## ttn.1 Titin isoform X1, Danio rerio

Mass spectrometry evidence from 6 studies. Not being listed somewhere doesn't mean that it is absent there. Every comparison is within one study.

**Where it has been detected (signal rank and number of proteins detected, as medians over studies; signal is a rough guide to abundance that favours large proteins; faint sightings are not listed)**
• larva | #5 of 6000 (1 study)
• atrium | #13 of 5300 (1 study)
• ventricle | #15 of 5000 (1 study)
• embryo | #140 of 1500 (3 studies, 110 to 260)
• gastrointestinal tract | #750 of 1700 (1 study)